Uqcrb (Cytochrome b-c1 complex subunit 7) in Mus musculus (entries 1 to 255 of 510)

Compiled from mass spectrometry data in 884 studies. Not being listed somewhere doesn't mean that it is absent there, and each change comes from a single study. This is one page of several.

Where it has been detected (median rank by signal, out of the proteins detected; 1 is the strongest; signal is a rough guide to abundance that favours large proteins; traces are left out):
* frontal cortex; #67 of 4200 (3 studies, 63 to 110)
* right ventricle; #86 of 4800 (4 studies, 65 to 150)
* gastric epithelial cells; #85 of 4400 (1 study)
* renal proximal tubule cells; #59 of 2000 (1 study)
* type II pneumocytes; #54 of 1600 (1 study)
* intestine; #130 of 7600 (3 studies, 110 to 400)
* left ventricle; #100 of 4600 (7 studies, 62 to 130)
* intestinal crypts; #110 of 4100 (1 study)
* heart; #100 of 3300 (40 studies, middle half 70 to 140)
* kidney tubules; #150 of 6100 (2 studies, 72 to 220)
* colon epithelium (Mus musculus with Citrobacter rodentium); #160 of 6300 (1 study)
* cultured hippocampal neurons; #140 of 4400 (1 study)
* left atrium; #150 of 5300 (2 studies, 83 to 210)
* brown adipose tissue; #130 of 3800 (12 studies, middle half 73 to 240)
* right atrium; #150 of 5500 (2 studies, 88 to 220)
* Purkinje cells; #110 of 2600 (1 study)
* primary hepatocytes; #160 of 4900 (2 studies, 41 to 280)
* heart infarct border zone; #130 of 2900 (1 study)
* colon epithelial cells; #160 of 4700 (5 studies, 80 to 2700)
* sperm; #170 of 4200 (3 studies, 91 to 320)
* muscle-tendon junction; #160 of 3400 (1 study)
* intestinal epithelial cells; #230 of 7300 (1 study)
* soleus muscle; #150 of 2700 (9 studies, middle half 110 to 240)
* cerebral microvessels; #140 of 2300 (1 study)
* hippocampal CA pyramidal cell layer; #180 of 3800 (1 study)
* quadriceps muscle; #170 of 3100 (3 studies, 57 to 220)
* skeletal muscle fibers; #130 of 1700 (2 studies)
* skeletal muscle; #170 of 3000 (18 studies, middle half 130 to 250)
* tibialis anterior muscle; #150 of 1900 (4 studies, 77 to 190)
* diaphragm; #270 of 6100 (1 study)
* circle of Willis; #220 of 4000 (1 study)
* cardiomyocytes; #140 of 1600 (4 studies, 100 to 300)
* pelvis; #280 of 6100 (1 study)
* muscle; #210 of 3500 (3 studies, 160 to 370)
* extensor digitorum longus muscle; #210 of 3400 (2 studies, 130 to 280)
* heart left ventricle; #170 of 2200 (7 studies, 76 to 890)
* hypothalamus; #240 of 3900 (9 studies, middle half 170 to 370)
* oocytes and preimplantation embryos; #200 of 2600 (1 study)
* kidney; #270 of 4600 (28 studies, middle half 170 to 460)
* small cell lung cancer cells; #300 of 5700 (1 study)
* colon enterocytes; #160 of 1500 (1 study)
* gastrocnemius muscle; #200 of 2300 (8 studies, middle half 170 to 220)
* pluripotent stem cells; #340 of 7000 (1 study)
* dentate gyrus granule cell layer; #250 of 3700 (1 study)
* forearm bone; #340 of 6400 (1 study)
* heart endothelial cells; #120 of 820 (1 study)
* distal colon; #340 of 6000 (1 study)
* peritoneal macrophages; #360 of 6800 (1 study)
* colon absorptive progenitor cells; #180 of 1600 (1 study)
* gonadal white adipocytes; #400 of 7600 (1 study)
* motor cortex; #210 of 2100 (1 study)
* hematopoietic progenitor cells; #370 of 6600 (1 study)
* colon (Mus musculus with Citrobacter rodentium); #320 of 4700 (1 study)
* spinal cord; #260 of 3300 (6 studies, 220 to 630)
* stomach; #410 of 7700 (3 studies, 200 to 460)
* brainstem; #330 of 5000 (2 studies, 230 to 440)
* cardiac outflow tract; #380 of 6200 (1 study)
* small intestine; #340 of 5200 (3 studies, 150 to 550)
* striatum; #320 of 4600 (10 studies, middle half 260 to 440)
* pancreatic cancer cells; #400 of 7100 (1 study)
* epididymal white adipose tissue; #330 of 4800 (5 studies, 270 to 900)
* cerebellum; #280 of 3400 (13 studies, middle half 170 to 350)
* large intestine; #410 of 7300 (1 study)
* adipose tissue; #400 of 6500 (1 study)
* thalamus; #360 of 5200 (2 studies, 350 to 380)
* proximal colon; #390 of 5900 (1 study)
* hepatocytes; #330 of 3900 (5 studies, 25 to 940)
* hippocampus; #330 of 4100 (49 studies, middle half 250 to 420)
* cortex; #260 of 2500 (5 studies, 54 to 580)
* triceps brachii muscle; #240 of 2000 (1 study)
* brain endothelial cells; #350 of 4300 (5 studies, 150 to 1400)
* Y1 cells; #320 of 3400 (1 study)
* colon crypt stem cells; #220 of 1600 (1 study)
* cultured microglia; #480 of 7000 (1 study)
* prefrontal cortex; #430 of 5600 (4 studies, 190 to 970)
* trachea; #200 of 1300 (1 study)
* cerebral cortex; #380 of 4400 (16 studies, middle half 340 to 840)
* corpus callosum; #410 of 5100 (2 studies, 320 to 500)
* splenic red pulp macrophages; #460 of 6400 (1 study)
* cortical cultures (Mus musculus with Human alphaherpesvirus 1); #370 of 4100 (1 study)
* plantaris muscle; #100 of 300 (1 study)
* glomerulus; #390 of 4200 (5 studies, 240 to 490)
* pancreas; #420 of 4800 (4 studies, 180 to 960)
* ventral tegmental area; #340 of 3200 (1 study)
* small intestine epithelium; #390 of 4200 (2 studies, 170 to 610)
* rectus femoris muscle; #310 of 2700 (1 study)
* cortico-hippocampal neurons; #380 of 3800 (1 study)
* round spermatids; #480 of 6100 (2 studies, 410 to 540)
* femur; #380 of 3700 (2 studies, 270 to 490)
* brain; #420 of 4400 (43 studies, middle half 240 to 630)
* liver; #420 of 4500 (97 studies, middle half 310 to 620)
* submandibular gland; #400 of 3900 (1 study)
* pancreatic epithelial cells; #470 of 5400 (1 study)
* Renca cells; #200 of 920 (1 study)
* kidney cortex; #270 of 1700 (2 studies, 230 to 310)
* thymus; #600 of 7800 (3 studies, 450 to 960)
* MIN6 cells; #520 of 5600 (2 studies, 380 to 650)
* C2C12 myotubes; #420 of 3700 (4 studies, 210 to 1400)
* olfactory bulb; #420 of 3600 (3 studies, 69 to 540)
* ovary; #580 of 6900 (2 studies, 410 to 740)
* subcutaneous adipose tissue; #550 of 6200 (2 studies, 360 to 740)
* spermatocytes; #590 of 7000 (1 study)
* abscess interface (Mus musculus with Staphylococcus aureus); #330 of 2200 (1 study)
* cortical GFP-negative cells; #440 of 3900 (2 studies, 330 to 560)
* glomeruli; #700 of 9700 (1 study)
* cecum; #470 of 4200 (1 study)
* intestinal organoids; #490 of 4600 (3 studies, 340 to 590)
* cortical cultures; #370 of 2700 (2 studies, 340 to 410)
* gonadal adipose tissue; #580 of 6400 (1 study)
* prostate; #400 of 3100 (2 studies, 320 to 490)
* Hoxb8-derived macrophages; #490 of 4300 (1 study)
* colon secretory progenitor cells; #260 of 1100 (1 study)
* microglia; #590 of 6000 (9 studies, middle half 500 to 1200)
* pancreatic cancer organoids; #550 of 5100 (1 study)
* late 2-cell embryo; #560 of 5200 (2 studies, 560 to 570)
* osteoclasts; #460 of 3400 (1 study)
* aorta; #420 of 2800 (6 studies, 220 to 930)
* retina; #450 of 3000 (16 studies, middle half 290 to 670)
* primary myoblasts; #580 of 5000 (2 studies, 440 to 730)
* kidney abscess (Mus musculus with Staphylococcus aureus); #380 of 2100 (1 study)
* late 1-cell embryo; #600 of 5200 (2 studies, 570 to 620)
* sublingual gland; #510 of 3900 (1 study)
* cecal submucosal edema; #380 of 2100 (1 study)
* colon; #510 of 3700 (10 studies, middle half 410 to 570)
* Neuro-2a cells; #610 of 5200 (4 studies, 230 to 980)
* dentate gyrus; #530 of 3800 (2 studies, 380 to 690)
* visceral adipose tissue; #690 of 6300 (2 studies, 600 to 770)
* astrocytes; #730 of 6800 (2 studies, 130 to 1300)
* marginal zone B cells; #620 of 4900 (1 study)
* splenic marginal zone B cells; #620 of 4900 (1 study)
* medial forebrain bundle; #350 of 1500 (1 study)
* subcutaneous white adipose tissue; #710 of 6100 (3 studies, 300 to 1300)
* MII oocytes; #670 of 5200 (3 studies, 650 to 1100)
* Th2 cells; #790 of 7200 (2 studies, 500 to 1100)
* activated splenocytes; #670 of 5000 (1 study)
* nucleus accumbens; #370 of 1500 (3 studies, 300 to 470)
* bone marrow inflammatory monocytes; #770 of 6700 (1 study)
* colonic mucus; #370 of 1500 (1 study)
* skin; #700 of 5400 (2 studies, 640 to 760)
* cone photoreceptors; #320 of 1100 (1 study)
* hematopoietic stem cells; #680 of 5100 (2 studies, 610 to 760)
* spleen; #810 of 7000 (10 studies, middle half 620 to 1100)
* CD4+ T cells; #750 of 6100 (9 studies, middle half 560 to 970)
* calvaria; #650 of 4600 (1 study)
* embryonic cerebral cortex; #760 of 6200 (2 studies, 740 to 770)
* spermatogonia; #760 of 5900 (2 studies, 560 to 950)
* neural retina; #780 of 6200 (2 studies, 640 to 910)
* neuroblastoma tumor; #900 of 8200 (2 studies, 760 to 1000)
* blood basophils; #610 of 3700 (1 study)
* testis; #740 of 5500 (8 studies, middle half 660 to 1000)
* kidney glomerulus; #940 of 8800 (1 study)
* jejunum; #680 of 4500 (4 studies, 270 to 1500)
* ileum; #400 of 1600 (3 studies, 390 to 440)
* urine; #450 of 2000 (1 study)
* mixed forebrain culture; #580 of 3300 (1 study)
* colon tuft cells; #290 of 830 (1 study)
* alveolar macrophages; #640 of 4000 (1 study)
* lung tumor; #720 of 5000 (2 studies, 360 to 1100)
* hippocampal neurons; #880 of 7300 (2 studies, 490 to 1300)
* mIMCD-3 cells; #730 of 5100 (2 studies, 450 to 1000)
* superior mesenteric artery; #510 of 2400 (1 study)
* aortic root; #510 of 2400 (1 study)
* cortical neurons; #760 of 5200 (8 studies, middle half 520 to 1100)
* Hoxb8 progenitor cells; #730 of 4800 (1 study)
* forebrain; #730 of 4700 (2 studies, 590 to 870)
* fetal liver HSPCs; #660 of 3800 (1 study)
* spleen T cells; #620 of 3300 (1 study)
* dorsal root ganglion; #960 of 7900 (3 studies, 610 to 970)
* hippocampal graft (Homo sapiens with Mus musculus); #950 of 7600 (1 study)
* pancreatic islets; #830 of 5700 (6 studies, 410 to 3600)
* ventral mesencephalon; #430 of 1500 (1 study)
* caudate putamen; #430 of 1500 (1 study)
* kidney medullary cells; #730 of 4200 (1 study)
* Hoxb8-derived neutrophils; #700 of 3900 (1 study)
* mast cells; #920 of 6600 (1 study)
* skin fibroblasts; #830 of 5400 (1 study)
* B16 cells; #850 of 5600 (1 study)
* BV-2 cells; #920 of 6100 (4 studies, 550 to 1800)
* RAW264.7 cells; #820 of 4900 (5 studies, 350 to 1400)
* morula; #670 of 3300 (3 studies, 640 to 800)
* inhibitory forebrain neurons; #740 of 3800 (1 study)
* mini-oocytes; #930 of 6000 (1 study)
* lymph node T cells; #1000 of 7000 (1 study)
* flexor digitorum brevis muscle; #500 of 1700 (1 study)
* KP-1 cells; #750 of 3600 (1 study)
* hepatoma cells; #1200 of 8600 (1 study)
* T cells; #900 of 5100 (4 studies, 460 to 1400)
* J774A.1 cells; #980 of 5900 (1 study)
* lung fibroblasts; #1100 of 7100 (1 study)
* rod photoreceptors; #420 of 1100 (1 study)
* tendon; #710 of 3000 (2 studies, 430 to 990)
* granulosa cells; #740 of 3200 (1 study)
* macrophages; #970 of 5500 (2 studies, 620 to 1300)
* leukemia stem cells; #1000 of 6100 (2 studies, 550 to 1500)
* KPK cells; #790 of 3700 (1 study)
* B cells; #1000 of 6000 (3 studies, 810 to 4500)
* reprogrammed hepatocytes; #820 of 3800 (1 study)
* fibroblasts; #1100 of 6400 (2 studies, 900 to 1200)
* thoracic aorta; #890 of 4400 (2 studies, 250 to 1500)
* B16-F10 cells; #1200 of 7400 (1 study)
* γδT17 cells; #1100 of 6100 (1 study)
* spinal cord stem cell cultures; #950 of 4900 (1 study)
* lung; #1000 of 5700 (19 studies, middle half 580 to 1700)
* back skin; #830 of 3600 (1 study)
* spleen B cells; #1100 of 5900 (2 studies, 870 to 1200)
* spinal cord neural stem cells; #1000 of 5400 (1 study)
* back skin dermis; #600 of 1900 (1 study)
* alveolar type 2 cells; #850 of 3700 (1 study)
* suprachiasmatic nucleus; #540 of 1500 (1 study)
* skeletal muscle endothelial cells; #400 of 810 (1 study)
* embryonic stem cells; #1000 of 5000 (25 studies, middle half 780 to 1200)
* Hoxb8-FL cells; #730 of 2600 (1 study)
* embryo; #1100 of 5400 (2 studies, 680 to 1400)
* blood progenitor cells; #1300 of 8300 (1 study)
* calvarial osteoblasts; #1000 of 4800 (1 study)
* CD8+ T cells; #1200 of 6500 (15 studies, middle half 720 to 1500)
* ear dermis; #650 of 2000 (1 study)
* GT1-7 cells; #900 of 3700 (1 study)
* dorsal root ganglion macrophages; #640 of 1900 (1 study)
* lens; #840 of 3100 (2 studies, 820 to 870)
* reticulocytes; #680 of 2000 (1 study)
* head; #1200 of 5800 (1 study)
* bone marrow-derived dendritic cells (Mus musculus with Murine coronavirus); #780 of 2600 (1 study)
* bone marrow pro/pre-B cells; #1000 of 4200 (1 study)
* neural stem cells; #930 of 3600 (4 studies, 580 to 1200)
* bone marrow; #1000 of 4400 (4 studies, 370 to 1900)
* preosteoclasts; #1200 of 5600 (1 study)
* 8-cell embryo; #770 of 2400 (3 studies, 700 to 870)
* small mesenteric artery; #520 of 1100 (1 study)
* somites; #1400 of 7500 (1 study)
* ileum (Mus musculus with Schistosoma mansoni); #520 of 1100 (1 study)
* cortical neurons (Mus musculus with West Nile virus); #1100 of 4800 (1 study)
* MutuDC cells; #1300 of 6400 (1 study)
* LSK hematopoietic stem and progenitor cells; #630 of 1500 (1 study)
* 4-cell embryo; #740 of 2000 (3 studies, 650 to 940)
* full-grown oocytes; #930 of 3200 (2 studies, 700 to 1200)
* lung adenocarcinoma cells; #1200 of 5500 (1 study)
* blastocyst; #1100 of 4300 (4 studies, 740 to 1800)
* EpH4 cells; #710 of 1800 (1 study)
* bone marrow-derived macrophages; #1200 of 5100 (11 studies, middle half 950 to 1700)
* oocytes; #760 of 2000 (7 studies, 330 to 1200)
* pulmonary artery smooth muscle cells; #790 of 2200 (1 study)
* primary neurons; #1200 of 5000 (2 studies, 430 to 2000)
* Paneth cells; #1100 of 4600 (1 study)
* immortalized macrophages; #1200 of 4900 (1 study)
* immortalized bone marrow-derived macrophages; #1100 of 4400 (5 studies, 400 to 2900)
* embryonic fibroblasts; #1200 of 4800 (26 studies, middle half 870 to 1600)
* lung endothelial cells; #520 of 900 (1 study)
* LM3 cells; #1300 of 5800 (1 study)
* metaphase II oocytes; #710 of 1600 (1 study)
* monocytic MDSCs; #760 of 1900 (1 study)
* feces (microbial community with Mus musculus); #460 of 680 (1 study)
* preCFU-E bone marrow progenitors; #1200 of 4400 (1 study)
* liver sinusoidal endothelial cells; #1400 of 6500 (1 study)
* anterior presomitic mesoderm; #1600 of 7500 (1 study)